Title: hisG (ATP phosphoribosyltransferase), Pseudomonas aeruginosa

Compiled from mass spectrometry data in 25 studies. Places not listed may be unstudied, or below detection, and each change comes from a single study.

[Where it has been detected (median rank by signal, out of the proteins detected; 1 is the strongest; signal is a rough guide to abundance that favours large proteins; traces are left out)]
cultured cells (Pseudomonas aeruginosa with Pseudomonas phage WCHPA-P1); no. 290 of 3400 (1 study)
cultured cells (Pseudomonas aeruginosa with Pseudomonas phage phiKZ); no. 410 of 3000 (2 studies, 280 to 530)
pellicle biofilm; no. 320 of 1800 (1 study)
cultured cells; no. 670 of 2700 (19 studies, middle half 490 to 760)
intracellular in epithelial cells (Pseudomonas aeruginosa with Homo sapiens); no. 900 of 4200 (1 study)

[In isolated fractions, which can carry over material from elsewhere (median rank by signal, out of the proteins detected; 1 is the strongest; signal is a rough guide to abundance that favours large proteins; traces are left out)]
cultured cells, extracellular vesicles; no. 150 of 1800 (1 study)
cultured cells, soluble fraction; no. 380 of 2200 (1 study)
cultured cells, membranes; no. 830 of 3600 (1 study)

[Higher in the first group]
Pseudomonas aeruginosa UCBPP-PA14 cells in MOPS minimal medium | nutrient-replete growth vs 48 h nitrogen starvation | 2.6-fold (n=4)

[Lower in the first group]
Pseudomonas aeruginosa PA14 liquid cultures | 6 h vs 1 h of growth | 1.7-fold (n=4)